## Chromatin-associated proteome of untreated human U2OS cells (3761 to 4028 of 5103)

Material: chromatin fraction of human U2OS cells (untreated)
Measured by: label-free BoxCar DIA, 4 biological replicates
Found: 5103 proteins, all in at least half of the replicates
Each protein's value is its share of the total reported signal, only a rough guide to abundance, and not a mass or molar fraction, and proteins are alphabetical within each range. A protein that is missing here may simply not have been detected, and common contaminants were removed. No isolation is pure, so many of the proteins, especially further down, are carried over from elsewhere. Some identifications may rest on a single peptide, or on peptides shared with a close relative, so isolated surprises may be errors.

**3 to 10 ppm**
Isoform of Q2M2I8, AP2-associated protein kinase 1 (AAK1)
Alanine--tRNA ligase, mitochondrial (AARS2) [known location: mitochondrion]
ABI gene family member 3 (ABI3) [known location: cytoplasm]
3-ketoacyl-CoA thiolase, peroxisomal (ACAA1) [known location: peroxisome]
Acetyl-CoA carboxylase 1 (ACACA) [known location: cytoplasm and cytosol]
Isobutyryl-CoA dehydrogenase, mitochondrial (ACAD8) [known location: mitochondrion]
A-kinase anchor protein 1, mitochondrial (AKAP1) [known location: mitochondrion]
4-trimethylaminobutyraldehyde dehydrogenase (ALDH9A1) [known location: cytoplasm and cytosol]
Dolichyl-phosphate beta-glucosyltransferase (ALG5) [known location: endoplasmic reticulum]
Anaphase-promoting complex subunit 16 (ANAPC16) [known location: cytoplasm and nucleus]
Ankyrin repeat and LEM domain-containing protein 2 (ANKLE2) [known location: endoplasmic reticulum]
Putative ankyrin repeat domain-containing protein 20A4 (ANKRD20A4P/ANKRD20A2P/ANKRD20A1/…)
tRNA endonuclease ANKZF1 (ANKZF1) [known location: cytoplasm]
Annexin A7 (ANXA7)
AP-3 complex subunit mu-1 (AP3M1) [known location: Golgi and cytoplasmic vesicle membrane]
AP-3 complex subunit sigma-1 (AP3S1) [known location: Golgi and cytoplasmic vesicle membrane]
Rho GTPase-activating protein 12 (ARHGAP12)
Rho GTPase-activating protein 23 (ARHGAP23)
Rho guanine nucleotide exchange factor 12 (ARHGEF12) [known location: cytoplasm and membrane]
AT-rich interactive domain-containing protein 3A (ARID3A) [known location: nucleus and cytoplasm]
E3 ubiquitin-protein ligase ARIH1 (ARIH1) [known location: cytoplasm and nucleus]
Ankyrin repeat and SOCS box protein 7 (ASB7)
Putative Polycomb group protein ASXL2 (ASXL2) [known location: nucleus]
Activating transcription factor 7-interacting protein 1 (ATF7IP) [known location: nucleus]
Atlastin-3 (ATL3) [known location: endoplasmic reticulum]
Serine-protein kinase ATM (ATM) [known location: nucleus and cytoplasmic vesicle]
Plasma membrane calcium-transporting ATPase 1 (ATP2B1) [known location: cell membrane and basolateral cell membrane]
V-type proton ATPase subunit G 1 (ATP6V1G1) [known location: apical cell membrane]
Serine/threonine-protein kinase ATR (ATR) [known location: nucleus and chromosome]
Ataxin-2 (ATXN2) [known location: cytoplasm]
BRISC and BRCA1-A complex member 1 (BABAM1) [known location: cytoplasm and nucleus]
BRCA2 and CDKN1A-interacting protein (BCCIP) [known location: nucleus and cytoplasm]
Biorientation of chromosomes in cell division protein 1-like 1 (BOD1L1) [known location: chromosome]
Mitotic checkpoint serine/threonine-protein kinase BUB1 beta (BUB1B) [known location: cytoplasm and nucleus]
UPF0711 protein C18orf21 (C18orf21)
Uncharacterized protein C1orf159 (C1orf159) [known location: membrane]
C2 domain-containing protein 5 (C2CD5) [known location: cytoplasmic vesicle membrane and cytoplasm]
Cell adhesion molecule 4 (CADM4) [known location: membrane]
Soluble calcium-activated nucleotidase 1 (CANT1) [known location: endoplasmic reticulum and Golgi]
Calpain-1 catalytic subunit (CAPN1) [known location: cytoplasm and cell membrane]
Coiled-coil domain-containing protein 86 (CCDC86) [known location: nucleus and chromosome]
Cadherin-23 (CDH23) [known location: cell membrane]
DNA replication factor Cdt1 (CDT1) [known location: nucleus and chromosome]
Centromere protein M (CENPM) [known location: nucleus and cytoplasm]
Centrosomal protein of 192 kDa (CEP192) [known location: cytoplasm and cytoskeleton]
Chromodomain-helicase-DNA-binding protein 6 (CHD6) [known location: nucleus and nucleoplasm]
Chondroitin sulfate synthase 1 (CHSY1) [known location: Golgi and secreted]
Cytoskeleton-associated protein 2-like (CKAP2L) [known location: cytoplasm and cytoskeleton]
CKLF-like MARVEL transmembrane domain-containing protein 3 (CMTM3) [known location: membrane]
Nuclear envelope phosphatase-regulatory subunit 1 (CNEP1R1) [known location: nucleus and cytoplasm]
Metal transporter CNNM4 (CNNM4) [known location: cell membrane]
Contactin-associated protein 1 (CNTNAP1) [known location: membrane and cell junction]
E3 ubiquitin-protein ligase COP1 (COP1) [known location: nucleus and cytoplasm]
Coatomer subunit zeta-1 (COPZ1) [known location: cytoplasm and Golgi]
Cytochrome c oxidase subunit 5A, mitochondrial (COX5A) [known location: mitochondrion]
Capping protein-inhibiting regulator of actin dynamics (CRACD) [known location: cytoplasm and cytosol]
Alpha-catulin (CTNNAL1) [known location: cytoplasm and cytoskeleton]
Ubiquitin carboxyl-terminal hydrolase CYLD (CYLD) [known location: cytoplasm and perinuclear region]
Diacylglycerol lipase-beta (DAGLB) [known location: cell membrane]
D site-binding protein (DBP) [known location: nucleus]
DDB1- and CUL4-associated factor 4 (DCAF4)
Discoidin, CUB and LCCL domain-containing protein 2 (DCBLD2) [known location: membrane]
Putative hydrolase DDAH2 (DDAH2) [known location: cytoplasm and mitochondrion]
Distal membrane-arm assembly complex protein 2 (DMAC2) [known location: mitochondrion]
DnaJ homolog subfamily B member 5 (DNAJB5)
Dystrobrevin alpha (DTNA) [known location: cytoplasm and synapse]
E3 ubiquitin-protein ligase DTX3L (DTX3L) [known location: cytoplasm and nucleus]
Transcription factor E2F3 (E2F3) [known location: nucleus]
E2F-associated phosphoprotein (EAPP) [known location: cytoplasm and nucleus]
Enoyl-CoA delta isomerase 2 (ECI2) [known location: mitochondrion and peroxisome]
Eukaryotic translation elongation factor 1 epsilon-1 (EEF1E1) [known location: cytoplasm and cytosol]
Eukaryotic translation initiation factor 1b (EIF1B/EIF1)
Translation initiation factor eIF2B subunit gamma (EIF2B3) [known location: cytoplasm and cytosol]
Protein phosphatase 1 regulatory subunit 29 (ELFN2) [known location: membrane]
Band 4.1-like protein 5 (EPB41L5) [known location: cytoplasm and cell junction]
Endoplasmic reticulum aminopeptidase 1 (ERAP1) [known location: endoplasmic reticulum]
ETS domain-containing transcription factor ERF (ERF) [known location: nucleus]
Ergosterol biosynthetic protein 28 homolog (ERG28) [known location: endoplasmic reticulum]
Endoplasmic reticulum lectin 1 (ERLEC1) [known location: endoplasmic reticulum]
Splicing factor ESS-2 homolog (ESS2) [known location: nucleus]
Protein C-ets-1 (ETS1) [known location: nucleus and cytoplasm]
Exostosin-2 (EXT2) [known location: Golgi and endoplasmic reticulum]
Soluble lamin-associated protein of 75 kDa (FAM169A) [known location: nucleus]
FERM, ARHGEF and pleckstrin domain-containing protein 1 (FARP1) [known location: cell membrane and synapse]
Fibrillin-2 (FBN2) [known location: secreted and extracellular space]
F-box/SPRY domain-containing protein 1 (FBXO45) [known location: secreted and postsynaptic cell membrane]
FK506-binding protein 15 (FKBP15) [known location: cytoplasm and cell projection]
Frizzled-6 (FZD6) [known location: membrane and cell membrane]
Large ribosomal subunit protein mL64 (GADD45GIP1) [known location: mitochondrion and nucleus]
Glycine--tRNA ligase (GARS1) [known location: cytoplasm and cell projection]
Glutamine--fructose-6-phosphate aminotransferase [isomerizing] 1 (GFPT1)
Growth hormone-releasing hormone receptor (GHRHR) [known location: cell membrane]
D-glucuronyl C5-epimerase (GLCE) [known location: Golgi]
Aspartate aminotransferase, cytoplasmic (GOT1) [known location: cytoplasm]
G patch domain-containing protein 4 (GPATCH4)
Phospholipid hydroperoxide glutathione peroxidase GPX4 (GPX4) [known location: mitochondrion and cytoplasm]
Progranulin (GRN) [known location: secreted and lysosome]
Eukaryotic peptide chain release factor GTP-binding subunit ERF3B (GSPT2) [known location: cytoplasm]
GTP-binding protein 10 (GTPBP10) [known location: nucleus and nucleolus]
Very-long-chain (3R)-3-hydroxyacyl-CoA dehydratase 2 (HACD2) [known location: endoplasmic reticulum]
Hydroxyacylglutathione hydrolase, mitochondrial (HAGH) [known location: mitochondrion and cytoplasm]
Host cell factor 2 (HCFC2) [known location: cytoplasm and nucleus]
Heme-binding protein 1 (HEBP1) [known location: cytoplasm]
3-hydroxyisobutyrate dehydrogenase, mitochondrial (HIBADH) [known location: mitochondrion]
Heme oxygenase 2 (HMOX2) [known location: microsome membrane and endoplasmic reticulum]
Heat shock 70 kDa protein 14 (HSPA14) [known location: cytoplasm and cytosol]
E3 ubiquitin-protein ligase HUWE1 (HUWE1) [known location: cytoplasm and nucleus]
Interferon-induced transmembrane protein 1 (IFITM1/IFITM3/IFITM2) [known location: cell membrane and lysosome]
Mitochondrial inner membrane protease subunit 1 (IMMP1L) [known location: mitochondrion]
Isochorismatase domain-containing protein 2 (ISOC2) [known location: cytoplasm and nucleus]
Integrin beta-4 (ITGB4) [known location: cell membrane and cell junction]
KN motif and ankyrin repeat domain-containing protein 4 (KANK4/KANK2) [known location: cytoplasm]
Kin of IRRE-like protein 1 (KIRREL1) [known location: cell membrane]
Neural cell adhesion molecule L1 (L1CAM) [known location: cell membrane and cell projection]
Mitochondrial proton/calcium exchanger protein (LETM1) [known location: mitochondrion]
Lipoyl synthase, mitochondrial (LIAS) [known location: mitochondrion]
Endoplasmic reticulum junction formation protein lunapark (LNPK) [known location: endoplasmic reticulum]
Acyl-protein thioesterase 2 (LYPLA2) [known location: cytoplasm]
Mitochondrial assembly of ribosomal large subunit protein 1 (MALSU1) [known location: mitochondrion]
Mitogen-activated protein kinase 8 (MAPK8) [known location: cytoplasm and nucleus]
E3 ubiquitin-protein ligase MARCHF5 (MARCHF5) [known location: mitochondrion and endoplasmic reticulum]
MARCKS-related protein (MARCKSL1) [known location: cytoplasm and cytoskeleton]
S-adenosylmethionine synthase isoform type-2 (MAT2A)
Mitochondrial antiviral-signaling protein (MAVS) [known location: mitochondrion and peroxisome]
Methyl-CpG-binding domain protein 2 (MBD2) [known location: nucleus and chromosome]
Mediator of RNA polymerase II transcription subunit 10 (MED10) [known location: nucleus]
Mediator of RNA polymerase II transcription subunit 26 (MED26) [known location: nucleus]
eEF1A lysine and N-terminal methyltransferase (METTL13) [known location: cytoplasm and nucleus]
RNA-binding protein MEX3A (MEX3A/MEX3C) [known location: cytoplasm and nucleus]
Protein MIS12 homolog (MIS12) [known location: chromosome and centromere]
Target of rapamycin complex subunit LST8 (MLST8) [known location: lysosome and cytoplasm]
Mortality factor 4-like protein 2 (MORF4L2) [known location: nucleus]
Mitochondrial fission regulator 1 (MTFR1) [known location: mitochondrion]
Translation initiation factor IF-2, mitochondrial (MTIF2) [known location: mitochondrion]
Structure-specific endonuclease subunit MUS81 (MUS81) [known location: nucleus and nucleolus]
Deubiquitinase MYSM1 (MYSM1) [known location: nucleus and cytoplasm]
N-alpha-acetyltransferase 20 (NAA20) [known location: cytoplasm and nucleus]
Nucleus accumbens-associated protein 2 (NACC2/NACC1) [known location: nucleus]
NADH dehydrogenase [ubiquinone] 1 alpha subcomplex subunit 5 (NDUFA5) [known location: mitochondrion]
Nectin-2 (NECTIN2) [known location: cell membrane]
Serine/threonine-protein kinase Nek5 (NEK5) [known location: cell projection and cilium]
Serine/threonine-protein kinase Nek7 (NEK7) [known location: nucleus and cytoplasm]
Nuclear factor of activated T-cells 5 (NFAT5) [known location: nucleus and cytoplasm]
Nuclear factor NF-kappa-B p105 subunit (NFKB1) [known location: cytoplasm and nucleus]
NF-kappa-B-activating protein (NKAP) [known location: nucleus]
Oxysterols receptor LXR-beta (NR1H2) [known location: nucleus]
Nardilysin (NRDC) [known location: mitochondrion and cell projection]
N-terminal Xaa-Pro-Lys N-methyltransferase 1 (NTMT1) [known location: nucleus]
Oncomodulin-2 (OCM2/OCM)
2-oxoglutarate and iron-dependent oxygenase domain-containing protein 3 (OGFOD3) [known location: membrane]
Obg-like ATPase 1 (OLA1) [known location: cytoplasm and nucleus]
Olfactomedin-like protein 3 (OLFML3) [known location: secreted]
OTU domain-containing protein 4 (OTUD4) [known location: cytoplasm and nucleus]
Esterase OVCA2 (OVCA2)
Mitochondrial inner membrane protein OXA1L (OXA1L) [known location: mitochondrion]
Succinyl-CoA:3-ketoacid coenzyme A transferase 1, mitochondrial (OXCT1) [known location: mitochondrion]
Protein mono-ADP-ribosyltransferase PARP14 (PARP14) [known location: nucleus and cytoplasm]
Protein PAXX (PAXX) [known location: nucleus and chromosome]
Pre-B-cell leukemia transcription factor 1 (PBX1/PBX2) [known location: nucleus]
Pyruvate carboxylase, mitochondrial (PC) [known location: mitochondrion]
Peroxisomal membrane protein PEX13 (PEX13) [known location: peroxisome]
ATP-dependent 6-phosphofructokinase, liver type (PFKL) [known location: cytoplasm]
ATP-dependent 6-phosphofructokinase, muscle type (PFKM) [known location: cytoplasm]
Phosphoglucomutase-like protein 5 (PGM5) [known location: cell junction and adherens junction]
Polyhomeotic-like protein 3 (PHC3) [known location: nucleus]
GPI-anchor transamidase component PIGU (PIGU) [known location: endoplasmic reticulum]
PIH1 domain-containing protein 1 (PIH1D1) [known location: nucleus]
Phosphatidylinositol 3-kinase regulatory subunit alpha (PIK3R1)
Phospholipase D1 (PLD1) [known location: cytoplasm and perinuclear region]
Plastin-1 (PLS1) [known location: cytoplasm and cell projection]
Xaa-Arg dipeptidase (PM20D2)
Patatin-like phospholipase domain-containing protein 6 (PNPLA6) [known location: endoplasmic reticulum]
DNA polymerase beta (POLB) [known location: nucleus and cytoplasm]
DNA-directed RNA polymerase III subunit RPC5 (POLR3E) [known location: nucleus]
Protein O-linked-mannose beta-1,4-N-acetylglucosaminyltransferase 2 (POMGNT2) [known location: endoplasmic reticulum]
Nuclear inhibitor of protein phosphatase 1 (PPP1R8) [known location: nucleus and cytoplasm]
Serine/threonine-protein phosphatase 2A 65 kDa regulatory subunit A beta isoform (PPP2R1B)
Lysosomal Pro-X carboxypeptidase (PRCP) [known location: lysosome]
Protein kinase C zeta type (PRKCZ) [known location: cytoplasm and endosome]
26S proteasome non-ATPase regulatory subunit 4 (PSMD4)
Tyrosine-protein phosphatase non-receptor type 14 (PTPN14) [known location: cytoplasm and cytoskeleton]
Receptor-type tyrosine-protein phosphatase kappa (PTPRK) [known location: cell junction and adherens junction]
Ras-related protein Rab-12 (RAB12) [known location: recycling endosome membrane and lysosome]
Ras-related protein Rab-5B (RAB5B) [known location: cell membrane and early endosome membrane]
Rab-like protein 3 (RABL3)
Ran-binding protein 10 (RANBP10) [known location: cytoplasm and cytosol]
RNA-binding protein 33 (RBM33) [known location: nucleus and cytoplasm]
Receptor expression-enhancing protein 4 (REEP4) [known location: endoplasmic reticulum]
DNA repair protein REV1 (REV1) [known location: nucleus]
Raftlin (RFTN1) [known location: cell membrane and cytoplasm]
Rho-related BTB domain-containing protein 3 (RHOBTB3) [known location: Golgi]
E3 ubiquitin-protein ligase RNF213 (RNF213) [known location: cytoplasm and cytosol]
Ribonuclease inhibitor (RNH1) [known location: cytoplasm and nucleus]
Protein XRP2 (RP2) [known location: cell membrane and cell projection]
Large ribosomal subunit protein eL36 (RPL36) [known location: cytoplasm and cytosol]
Sacsin (SACS) [known location: cytoplasm]
Store-operated calcium entry-associated regulatory factor (SARAF) [known location: endoplasmic reticulum]
Myotubularin-related protein 13 (SBF2) [known location: cytoplasm and perinuclear region]
Protein transport protein Sec16A (SEC16A) [known location: endoplasmic reticulum and Golgi]
Semaphorin-7A (SEMA7A) [known location: cell membrane]
Sentrin-specific protease 2 (SENP2) [known location: nucleus and nuclear pore complex]
Actin-histidine N-methyltransferase (SETD3) [known location: cytoplasm and nucleus]
S-phase kinase-associated protein 2 (SKP2) [known location: cytoplasm and nucleus]
SWI/SNF-related matrix-associated actin-dependent regulator of chromatin subfamily A-like protein 1 (SMARCAL1) [known location: nucleus]
Serine/threonine-protein kinase SMG1 (SMG1) [known location: nucleus and cytoplasm]
Sorting nexin-5 (SNX5) [known location: endosome and early endosome]
SPARC (SPARC) [known location: secreted and extracellular space]
Serine palmitoyltransferase 2 (SPTLC2) [known location: endoplasmic reticulum]
Serum response factor-binding protein 1 (SRFBP1) [known location: cytoplasm and perinuclear region]
CMP-N-acetylneuraminate-beta-galactosamide-alpha-2,3-sialyltransferase 1 (ST3GAL1) [known location: Golgi and secreted]
Stromal interaction molecule 1 (STIM1) [known location: cell membrane and endoplasmic reticulum]
Serine/threonine-protein kinase 38 (STK38) [known location: nucleus and cytoplasm]
Syntaxin-16 (STX16) [known location: Golgi and cytoplasm]
Transcription factor SPT20 homolog (SUPT20H) [known location: nucleus]
Synaptojanin-1 (SYNJ1) [known location: cytoplasm and perinuclear region]
Synaptojanin-2 (SYNJ2) [known location: cytoplasm and cell membrane]
Transcription initiation factor TFIID subunit 4 (TAF4) [known location: nucleus]
Transcription initiation factor TFIID subunit 8 (TAF8) [known location: nucleus and cytoplasm]
Serine/threonine-protein kinase TAO2 (TAOK2) [known location: cytoplasmic vesicle membrane and cytoplasm]
Tax1-binding protein 1 (TAX1BP1) [known location: cytoplasm and mitochondrion]
Tubulin-specific chaperone C (TBCC) [known location: cytoplasm]
Serine/threonine-protein kinase TBK1 (TBK1) [known location: cytoplasm]
Transcription factor 12 (TCF12) [known location: nucleus]
Probable tRNA(His) guanylyltransferase (THG1L) [known location: cytoplasm and mitochondrion]
TIR domain-containing adapter molecule 2 (TICAM2/TMED7) [known location: cytoplasm and Golgi]
Mitochondrial import inner membrane translocase subunit Tim17-A (TIMM17A) [known location: mitochondrion]
Mitochondrial import inner membrane translocase subunit Tim8 B (TIMM8B) [known location: mitochondrion]
Tubulointerstitial nephritis antigen-like (TINAGL1) [known location: secreted]
Transketolase (TKT)
Transmembrane emp24 domain-containing protein 4 (TMED4) [known location: endoplasmic reticulum]
Transmembrane protein 106B (TMEM106B) [known location: late endosome membrane and lysosome]
Proton-transporting V-type ATPase complex assembly regulator TMEM9 (TMEM9) [known location: lysosome and late endosome membrane]
Protein O-mannosyl-transferase TMTC3 (TMTC3) [known location: membrane and endoplasmic reticulum]
Trinucleotide repeat-containing gene 6A protein (TNRC6A) [known location: cytoplasm and p-body]
Target of Myb1 membrane trafficking protein (TOM1) [known location: cytoplasm and endosome membrane]
DNA topoisomerase 3-beta-1 (TOP3B)
E3 ubiquitin-protein ligase Topors (TOPORS) [known location: nucleus and pml body]
Protein-tyrosine sulfotransferase 2 (TPST2) [known location: Golgi]
E3 ubiquitin-protein ligase TRIM33 (TRIM33) [known location: nucleus]
Pseudouridylate synthase TRUB2, mitochondrial (TRUB2) [known location: mitochondrion]
Teashirt homolog 3 (TSHZ3) [known location: nucleus and cell projection]
18S rRNA aminocarboxypropyltransferase (TSR3) [known location: cytoplasm]
Tuftelin (TUFT1) [known location: secreted]
Thioredoxin (TXN) [known location: nucleus and cytoplasm]
Non-receptor tyrosine-protein kinase TYK2 (TYK2)
E3 ubiquitin-protein ligase UBR5 (UBR5) [known location: nucleus and cytoplasm]
2-hydroxyacylsphingosine 1-beta-galactosyltransferase (UGT8) [known location: membrane and endoplasmic reticulum]
Protein unc-45 homolog B (UNC45B) [known location: cytoplasm and myofibril]
Cytochrome b-c1 complex subunit 6-like, mitochondrial (UQCRHL/UQCRH) [known location: mitochondrion]
Ubiquitin carboxyl-terminal hydrolase 1 (USP1) [known location: nucleus]
UDP-glucuronic acid decarboxylase 1 (UXS1) [known location: Golgi]
Spermatogenesis-defective protein 39 homolog (VIPAS39) [known location: cytoplasm and cytoplasmic vesicle]
Intermembrane lipid transfer protein VPS13A (VPS13A) [known location: mitochondrion and endoplasmic reticulum]
WASH complex subunit 4 (WASHC4) [known location: early endosome]
GATOR2 complex protein WDR59 (WDR59) [known location: lysosome]
DNA repair protein XRCC4 (XRCC4) [known location: nucleus and chromosome]
Protein yippee-like 5 (YPEL5) [known location: nucleus and cytoplasm]
3'-5' RNA helicase YTHDC2 (YTHDC2) [known location: cytoplasm and perinuclear region]
Zinc finger and BTB domain-containing protein 1 (ZBTB1) [known location: nucleus and nucleoplasm]
Zinc finger and BTB domain-containing protein 17 (ZBTB17) [known location: nucleus]
Zinc finger and BTB domain-containing protein 9 (ZBTB9) [known location: nucleus]
mRNA decay activator protein ZFP36L1 (ZFP36L1) [known location: nucleus and cytoplasm]
Zinc finger translocation-associated protein (ZFTA)
CAAX prenyl protease 1 homolog (ZMPSTE24) [known location: endoplasmic reticulum and nucleus]
Zinc finger protein 263 (ZNF263) [known location: nucleus]
Zinc finger protein 444 (ZNF444) [known location: nucleus]
Zinc finger protein 518B (ZNF518B) [known location: nucleus]
Zinc finger protein 740 (ZNF740) [known location: nucleus]